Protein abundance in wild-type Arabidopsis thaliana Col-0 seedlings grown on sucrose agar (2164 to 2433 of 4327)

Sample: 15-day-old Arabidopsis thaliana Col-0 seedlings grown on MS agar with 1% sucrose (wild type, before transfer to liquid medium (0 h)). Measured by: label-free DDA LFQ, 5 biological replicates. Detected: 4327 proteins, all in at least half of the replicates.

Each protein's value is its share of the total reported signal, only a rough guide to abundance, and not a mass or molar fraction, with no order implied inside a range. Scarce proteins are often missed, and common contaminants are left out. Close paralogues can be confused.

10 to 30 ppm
symbol,protein
ABH1,Nuclear cap-binding protein subunit 1
AGAL1,Alpha-galactosidase 1
AGO1,Protein argonaute 1
AKR4C10,Aldo-keto reductase family 4 member C10
ALB4,"ALBINO3-like protein 1, chloroplastic"
ALDH3H1,Aldehyde dehydrogenase family 3 member H1
ALPHAC-AD,AP-2 complex subunit alpha-2
ALY4,THO complex subunit 4D
AOC1,"Allene oxide cyclase 1, chloroplastic"
APK1,"Adenylyl-sulfate kinase 1, chloroplastic"
ARA1,L-arabinokinase
ARL8A,ADP-ribosylation factor-like protein 8a
ARP4,Actin-related protein 4
ASA1,"Anthranilate synthase alpha subunit 1, chloroplastic"
ASA2,"Anthranilate synthase alpha subunit 2, chloroplastic"
At1g01170,(thale cress) hypothetical protein
At1g04850,UBA domain-containing protein
AT1G06460,
At1g15730,At1g15730/F7H2_7
AT1G20225,
At1g21630,Calcium-binding EF hand family protein
At1g22280,Probable protein phosphatase 2C 9
At1g23130,At1g23130/T26J12_10
At1g29700,(thale cress) hypothetical protein
At1g29850,Uncharacterized protein
At1g43690,Uncharacterized protein At1g43690
At1g44920,T12C22.21 protein
AT1G48860,
AT1G50520,
At1g55160,WAS/WASL-interacting family protein
At1g61730,Probable transcription factor At1g61730
At1g66070,Eukaryotic translation initiation factor 3 subunit J
At1g70570,Anthranilate phosphoribosyltransferase
At1g71950,Inhibitor I9 domain-containing protein
At1g74640,Alpha/beta-Hydrolases superfamily protein
At1g77670,At1g77670
At1g77710,Ubiquitin-fold modifier 1
At1g78820,EP1-like glycoprotein 1
At2g05310,Transmembrane protein
At2g07360,Uncharacterized protein At2g07360
At2g19870,"rRNA methyltransferase 1, mitochondrial"
At2g20050/At2g20040,Protein phosphatase 2C and cyclic nucleotide-binding/kinase domain-containing protein
At2g21160,Translocon-associated protein subunit alpha
At2g22400,Uncharacterized protein At2g22400
At2g27290,At2g27290
At2g29290/At2g29370,Tropinone reductase homolog At2g29290
At2g34310,Uncharacterized protein
At2g35830,AT2G35830 protein
At2g41040,"Uncharacterized methyltransferase At2g41040, chloroplastic"
At2g41950,At2g41950/T6D20.26
At2g43620,Endochitinase At2g43620
At2g44210,At2g44210/F4I1.2
At2g47970,NPL4-like protein 2
At3g02770,Putative 4-hydroxy-4-methyl-2-oxoglutarate aldolase 1
At3g02900,Low-density receptor-like protein
At3g04650,AT3g04650/F7O18_13
At3g05625,At3g05625
At3g09050,8-amino-7-oxononanoate synthase
AT3G11070,
At3g15980,Coatomer subunit beta'-3
At3g19010,Fe2OG dioxygenase domain-containing protein
At3g27570,AT3g27570/MMJ24_12
At3g28220,AT3g28220/T19D11_3
At3g29075,Glycine-rich protein
At3g45190,SIT4 phosphatase-associated family protein
At3g45770,"Enoyl-[acyl-carrier-protein] reductase, mitochondrial"
At3g46100,"Histidine--tRNA ligase, chloroplastic/mitochondrial"
At3g57890,TBCC domain-containing protein 1
AT3G59870,
AT3G61540,
At4g02340,soluble epoxide hydrolase
At4g05540,P-loop containing nucleoside triphosphate hydrolases superfamily protein
AT4G10750,
AT4G12320,
At4g13180,Uncharacterized protein
AT4G20760,
At4g24330,At4g24330
At4g24350,Phosphorylase superfamily protein
At4g24810,Uncharacterized protein At4g24810
At4g28780,GDSL esterase/lipase At4g28780
At4g36530,AT4G36530 protein
At4g36750,Probable NAD(P)H dehydrogenase (quinone) FQR1-like 2
At5g01010,Uncharacterized protein At5g01010
At5g08180,H/ACA ribonucleoprotein complex subunit 2-like protein
At5g10730,NAD(P)-binding domain-containing protein
At5g11900,Translation machinery-associated protein 22
At5g18400,Anamorsin homolog
At5g19860,Uncharacterized protein
At5g21060,Homoserine dehydrogenase
At5g22580,Stress-response A/B barrel domain-containing protein At5g22580
At5g22620,Probable 2-carboxy-D-arabinitol-1-phosphatase
At5g24710,Uncharacterized protein At5g24710
At5g27390,PsbP C-terminal domain-containing protein
AT5G40490,
At5g42570,Endoplasmic reticulum transmembrane protein
At5g44320,Eukaryotic translation initiation factor 3 subunit D
At5g44720,(thale cress) hypothetical protein
AT5G46020,
AT5G47860,
At5g47890,NADH dehydrogenase [ubiquinone] 1 alpha subcomplex subunit 2
At5g57040,VOC domain-containing protein
At5g57330,glucose-6-phosphate 1-epimerase
At5g61970,Signal recognition particle subunit SRP68
AT5G62350,
At5g63100,S-adenosyl-L-methionine-dependent methyltransferases superfamily protein
At5g63680,Pyruvate kinase
At5g64380,fructose-bisphosphatase
At5g65750,"2-oxoglutarate dehydrogenase, E1 component"
At5g66720,Probable protein phosphatase 2C 80
At5g67150,HXXXD-type acyl-transferase family protein
ATAB2,"Protein TAB2 homolog, chloroplastic"
BCAT5,"Branched-chain-amino-acid aminotransferase 5, chloroplastic"
BCE2,"Lipoamide acyltransferase component of branched-chain alpha-keto acid dehydrogenase complex, mitochondrial"
BFRUCT3,"Acid beta-fructofuranosidase 3, vacuolar"
BGAL10,Beta-galactosidase 10
BOLA4,"Protein BOLA4, chloroplastic/mitochondrial"
CDC5,Cell division cycle 5-like protein
CESA3,Cellulose synthase A catalytic subunit 3 [UDP-forming]
ChlADR2,"NADPH-dependent aldehyde reductase 2, chloroplastic"
CINV1,Alkaline/neutral invertase CINV1
CLC-A,Chloride channel protein CLC-a
CLPF,"Clp protease adapter protein ClpF, chloroplastic"
CML12,Calmodulin-like protein 12
CML14,Probable calcium-binding protein CML14
CRRSP55,Cysteine-rich repeat secretory protein 55
CWINV1,"Beta-fructofuranosidase, insoluble isoenzyme CWINV1"
CXE5,Probable carboxylesterase 5
CYP19-2,Peptidyl-prolyl cis-trans isomerase CYP19-2
CYP71B26,Cytochrome P450 71B26
CYP97B3,"Cytochrome P450 97B3, chloroplastic"
CYSD1,Bifunctional L-3-cyanoalanine synthase/cysteine synthase D1
DEK2,DEK domain-containing chromatin-associated protein 2
DJ1D,Protein DJ-1 homolog D
DJ1E,DJ-1 protein homolog E
DRP3A,Dynamin-related protein 3A
DRT102,DNA damage-repair/toleration protein DRT102
E1-BETA-2,"Pyruvate dehydrogenase E1 component subunit beta-3, chloroplastic"
EBM,Mannosylglycoprotein endo-beta-mannosidase
ECH,Golgi apparatus membrane protein-like protein ECHIDNA
EIF4E1,Eukaryotic translation initiation factor 4E-1
EIF6-2,Eukaryotic translation initiation factor 6-2
ENODL19,Early nodulin-like protein 19
EXA1,Protein ESSENTIAL FOR POTEXVIRUS ACCUMULATION 1
F3H,"Naringenin,2-oxoglutarate 3-dioxygenase"
FDC2,"Ferredoxin C 2, chloroplastic"
FKBP16-1,"Peptidyl-prolyl cis-trans isomerase FKBP16-1, chloroplastic"
FLK,Flowering locus K homology domain
FTIP4/FTIP3,FT-interacting protein 4
FTRA1,"Ferredoxin-thioredoxin reductase subunit A1, chloroplastic"
FUC95A,Alpha-L-fucosidase 2
GAMMACA1,"Gamma carbonic anhydrase 1, mitochondrial"
GAMMACAL1,"Gamma carbonic anhydrase-like 1, mitochondrial"
GLPK,Glycerol kinase
GLTP1,Glycolipid transfer protein 1
GLUTRBP,"Glutamyl-tRNA reductase-binding protein, chloroplastic"
GLX2-2,Hydroxyacylglutathione hydrolase cytoplasmic
GNAT8,GCN5-related N-acetyltransferase 8
GPAT4,Glycerol-3-phosphate 2-O-acyltransferase 4
GRIP,Protein GRIP
HEMA1,"Glutamyl-tRNA reductase 1, chloroplastic"
HIR2,Hypersensitive-induced response protein 2
HISN2,"Histidine biosynthesis bifunctional protein hisIE, chloroplastic"
HPD,4-hydroxyphenylpyruvate dioxygenase
IDH6,"Isocitrate dehydrogenase [NAD] catalytic subunit 6, mitochondrial"
IF3-4,"Translation initiation factor IF3-4, chloroplastic"
IMPA4,Importin subunit alpha-4
IPMS2,"2-isopropylmalate synthase 2, chloroplastic"
ISPE,"4-diphosphocytidyl-2-C-methyl-D-erythritol kinase, chloroplastic"
ISS1,Aromatic aminotransferase ISS1
IYO,Transcriptional elongation regulator MINIYO
JMJ30,Lysine-specific demethylase JMJ30
LACS1,Long chain acyl-CoA synthetase 1
LACS8,Long chain acyl-CoA synthetase 8
LEA14,Probable desiccation-related protein LEA14
LHCB1.3,"Chlorophyll a-b binding protein 1, chloroplastic"
LKHA4,Leucine aminopeptidase
LPAT1,"1-acyl-sn-glycerol-3-phosphate acyltransferase LPAT1, chloroplastic"
LSF1,"Phosphoglucan phosphatase LSF1, chloroplastic"
LYSA1,"Diaminopimelate decarboxylase 1, chloroplastic"
MAP1A,Methionine aminopeptidase 1A
MAP2B,Methionine aminopeptidase 2B
MEE40,"Pentatricopeptide repeat-containing protein At3g53700, chloroplastic"
MFL1,"Protein MITOFERRINLIKE 1, chloroplastic"
MIND1,"Septum site-determining protein minD homolog, chloroplastic"
MKK2,Mitogen-activated protein kinase kinase 2
MPC1,Mitochondrial pyruvate carrier 1
MPK3,Mitogen-activated protein kinase 3
MPK4,Mitogen-activated protein kinase 4
MPK6,Mitogen-activated protein kinase 6
MRL1,"Pentatricopeptide repeat-containing protein MRL1, chloroplastic"
MT-CYB,Cytochrome b
MURE,"UDP-N-acetylmuramoyl-L-alanyl-D-glutamate--2,6-diaminopimelate ligase MurE homolog, chloroplastic"
NADK2,"NAD kinase 2, chloroplastic"
NADP-ME4,"NADP-dependent malic enzyme 4, chloroplastic"
ndhL,"NAD(P)H-quinone oxidoreductase subunit L, chloroplastic"
NPF2.10,Protein NRT1/ PTR FAMILY 2.10
NSP1,Thiohydroximate-O-sulfate sulfur/sulfate-lyase (nitrile-forming) NSP1
NTF2A,Nuclear transport factor 2A
NUDT7,Nudix hydrolase 7
NUP1,Nuclear pore complex protein NUP1
OMR1,"Threonine dehydratase biosynthetic, chloroplastic"
OPR3,12-oxophytodienoate reductase 3
OVA7,"Serine--tRNA ligase, chloroplastic/mitochondrial"
PAL1,Phenylalanine ammonia-lyase 1
PANK2,Pantothenate kinase 2
PBD1,Proteasome subunit beta type-2-A
PER32,Peroxidase 32
PES1,"Phytyl ester synthase 1, chloroplastic"
PHB1,"Prohibitin-1, mitochondrial"
PLSP1,Chloroplast processing peptidase
PMRT15,Protein arginine N-methyltransferase 1.5
PP2A4/PP2A3,Serine/threonine-protein phosphatase PP2A-4 catalytic subunit
PPC3-1.2,Probable protein phosphatase 2C 20
PRA1B2,PRA1 family protein B2
PRP8A,Pre-mRNA-processing-splicing factor 8A
PUB42,Putative U-box domain-containing protein 42
PUX10,Plant UBX domain-containing protein 10
PYL1,Abscisic acid receptor PYL1
PYR1,Abscisic acid receptor PYR1
QCR9,"Cytochrome b-c1 complex subunit 9, mitochondrial"
QS,"Quinolinate synthase, chloroplastic"
RANBP1B,Ran-binding protein 1 homolog b
RANGAP1,RAN GTPase-activating protein 1
RBP45C,Polyadenylate-binding protein RBP45C
RER3,"Protein RETICULATA-RELATED 3, chloroplastic"
RGP5,Probable UDP-arabinopyranose mutase 5
RH50,DEAD-box ATP-dependent RNA helicase 50
RH7,DEAD-box ATP-dependent RNA helicase 7
RIN1,RuvB-like protein 1
RPL18AC,Large ribosomal subunit protein eL20x
RPL9D,Large ribosomal subunit protein uL6x
RPP1C,Large ribosomal subunit protein P1y
RPS19C,Small ribosomal subunit protein eS19x
RPS25B,Small ribosomal subunit protein eS25y
RZ1C,Glycine-rich RNA-binding protein RZ1C
SCAMP4,Secretory carrier-associated membrane protein 4
SDH7B,"Succinate dehydrogenase subunit 7B, mitochondrial"
SDP6,"Glycerol-3-phosphate dehydrogenase SDP6, mitochondrial"
SE,Serrate RNA effector molecule
SGT1B,Protein SGT1 homolog B
SMT1,Cycloartenol-C-24-methyltransferase
SNF4,Sucrose nonfermenting 4-like protein
SOT12,Cytosolic sulfotransferase 12
SPS2,"Solanesyl diphosphate synthase 2, chloroplastic"
SQD2,Sulfoquinovosyl transferase SQD2
SR1IP1,BTB/POZ domain-containing protein SR1IP1
SRP-54C,Signal recognition particle subunit SRP54 3
SS4,"Probable starch synthase 4, chloroplastic/amyloplastic"
SSL12,Protein STRICTOSIDINE SYNTHASE-LIKE 12
STL2P,SEC12-like protein 2
STR2,Thiosulfate/3-mercaptopyruvate sulfurtransferase 2
SYP22,Syntaxin-22
TIM44-2,Mitochondrial import inner membrane translocase subunit TIM44-2
TMN12,Transmembrane 9 superfamily member 12
TMN3,Transmembrane 9 superfamily member 3
TMN9,Transmembrane 9 superfamily member 9
TOL1,TOM1-like protein 1
TS2,"Threonine synthase 2, chloroplastic"
UBP13,Ubiquitin C-terminal hydrolase 13
UBP14,Ubiquitin carboxyl-terminal hydrolase 14
UGT84A3,UDP-glycosyltransferase 84A3
UPF1,Regulator of nonsense transcripts 1 homolog
UPL2,E3 ubiquitin-protein ligase UPL2
UREG,Urease accessory protein G
VHA-a2,V-type proton ATPase subunit a2
VHA-d1,V-type proton ATPase subunit d1
VSR4/VSR3,Vacuolar-sorting receptor 4
VTE6,"Protein VTE6, chloroplastic"
VTI11,Vesicle transport v-SNARE 11
WDL4,Protein WVD2-like 4